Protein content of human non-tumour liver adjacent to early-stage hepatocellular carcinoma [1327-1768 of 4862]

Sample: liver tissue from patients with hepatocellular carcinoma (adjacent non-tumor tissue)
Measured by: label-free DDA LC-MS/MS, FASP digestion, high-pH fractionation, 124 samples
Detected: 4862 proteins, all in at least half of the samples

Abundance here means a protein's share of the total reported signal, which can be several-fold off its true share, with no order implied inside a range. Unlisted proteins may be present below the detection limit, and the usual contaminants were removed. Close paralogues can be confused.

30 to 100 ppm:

AADAT
ABCC6
ABCE1
ABCF1
ACACA
ACADL
ACBD5
ACOT12
ACOT9
ACP1
ACSL3
ACTR1A
ACTR1B
ADD1
ADRM1
ADSL
ADSS1
AFDN
AFM
AGPS
AGXT2
AHCYL1
AKAP12
ALCAM
ALDH16A1
ALG5
AMPD2
ANKFY1
API5
APOA4
APOC2
ARSA
ASPG
ATAD3A
ATP2B4
ATP5PF
ATP6V1B2
ATP6V1E1
BCO2
BID
BIN1
BLMH
BUB3
BZW1
C1R
C1S
C8A
C8orf82
C9
CACYBP
CARS1
CASK
CAVIN1
CCDC47
CCS
CD59
CDH1
CDH2
CDK5RAP3
CHID1
CISD2
CLEC4M
CLINT1
CLTA
CMAS
COL6A2
COPS4
COPZ1
COQ8A
COX6A1
CPNE1
CPVL
CRIP2
CRYM
CSDE1
CSK
CTBP1
CTSA
CTSC
CTSH
CUTA
CYB5R1
CYBB
CYFIP1
CYP20A1
CYP2J2
CYP51A1
CYRIB
DARS2
DCN
DCPS
DCUN1D1
DDI2
DDX19A
DDX6
DEFA3/DEFA1
DERA
DGLUCY
DHX15
DIABLO
DLG1
DNAJC3
DNM1L
DSP
DYNC1I2
DYNLL2
DYSF
EFHD2
EFTUD2
EGFR
EIF3H
EIF3M
EIF4A3
ELAVL1
ELOB
ELOC
EML2
ENOSF1
ENPP1
ERH
ETF1
FARP1
FARSA
FARSB
FCGRT
FDX1
FERMT3
FHIP2A
FKBP11
FKBP1A
FLII
FLOT1
FLOT2
FNDC3A
FUBP1
FUOM
G3BP1
G6PC1
GCAT
GCHFR
GET3
GFM1
GGCT
GGCX
GIMAP4
GLRX5
GMFB
GMPPB
GMPR2
GNAS
GNG5
GNPDA1
GPX2
GPX4
GSDMD
GSPT1
GSTT2B/GSTT2
H1-0
HAO2
HCLS1
HDHD2
HEXA
HK3
HLA-B
HLA-C
HMGB2
HMOX1
HMOX2
HNRNPUL1
HSPH1
HTATIP2
HYAL1
IAH1
IBA57
IDE
IDH3B
IFIT2
IGF2R
IGHA2
IL16
INF2
KALRN
KANK1
KATNAL2
KCTD12
KHDRBS1
KIAA1614
KIF13B
KRT19
KRT7
L2HGDH
LANCL1
LARS1
LPCAT3
LRRFIP1
LYPLA2
MACROD1
MANF
MAP2K2
MARCKS
MDN1
ME2
MEMO1
MESD
METAP2
MGST3
MMAA
MOV10
MPDU1
MPO
MRI1
MSMO1
MT-ATP6
MT-ATP8
MT-CO1
MYH11
MYO18A
NAP1L1
NAT8
NCLN
NDUFA13
NDUFA5
NDUFA8
NDUFB9
NDUFS8
NEK9
NHERF2
NHLRC2
NMT1
NONO
NPLOC4
NT5DC1
NUCB2
NUMA1
OCIAD1
OCIAD2
OSTF1
PACSIN2
PACSIN3
PALM3
PARP1
PDCD4
PDCD6
PDXDC1
PEX19
PFAS
PFKFB1
PHKG2
PHYHD1
PIK3AP1
PLAA
PLXNB2
PMM2
PMVK
POLDIP2
PPCS
PPIF
PPP1CB
PPP5C
PPP6R2
PPT1
PRPSAP1
PSMD14
PSMD8
PSMF1
PTER
PTGR2
PTPN11
PTPN6
PTPRC
PURA
PXMP2
PYM1
QNG1
RAB10
RAB21
RAB8A
RABGGTA
RANBP1
RAP1A
RBP5
RHOG
RO60
ROCK2
RPA1
RPL21
RPL24
RPL29
RPL38
RPS28
RSU1
RTN3
RUVBL1
S100A11
S100A6
SBDS
SCARB1
SDHC
SEC11A
SEC24A
SEC24B
SEC61G
SEC63
SEL1L
SELENOO
SEPSECS
SEPTIN6
SERPINB1
SERPINH1
SETDB1
SF1
SF3A1
SF3B3
SH3BGRL3
SHFL
SHTN1
SIGMAR1
SIRT5
SKP1
SLC22A1
SLC25A6
SLCO2B1
SMS
SNRPD2
SNRPD3
SNX1
SORBS1
SORBS2
SP100
SPAG9
SPCS1
SPTA1
SRP14
SRP54
SRP68
SRP72
SRSF6
SSBP1
SSR3
STAB1
STAU1
STEAP4
STT3B
SUGT1
SULT1A2
SULT1B1
SUMF2
SYNE1
TACO1
TARDBP
TBL2
TFR2
TIMM13
TIMM44
TIMM8A
TJP2
TM9SF2
TMED5
TMEM109
TMEM120A
TMEM43
TMEM97
TMOD3
TMPO
TMSB4X
TMX1
TNPO1
TNS3
TOLLIP
TOM1
TOR1AIP2
TPD52L2
TPM2
TRIM31
TTR
TUBA1C
U2AF2
UBA5
UBA7
UBE2K
UBQLN1
UBR4
UCHL5
UMPS
UQCRQ
USP47
USP7
UTRN
VAMP3
VASP
VPS26A
VPS29
VPS4B
VSNL1
VTA1
XPNPEP3
XPO7
ZYX

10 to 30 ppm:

ATP5ME
C1QC
CAPRIN1
CD99
CFI
COPS5
CRK
CSNK2A1
CYP4F12
DPP7
DPP9
DTX3L
EHD4
EIF3G
EIF4B
FAU
FCGR2B
FMO4
GLG1
GLRX3
GMDS
GORASP2
IGKV1-33
IST1
MCEE
MIX23
NDUFB4
OXSM
OXSR1
PAWR
PGAM5
PTGES2
RMDN3
SARS2
SCO1
SDC1
SEC23IP
SGPL1
SPTLC2
SRRT
TAPBP
TJP1
TMED4
ZC3HAV1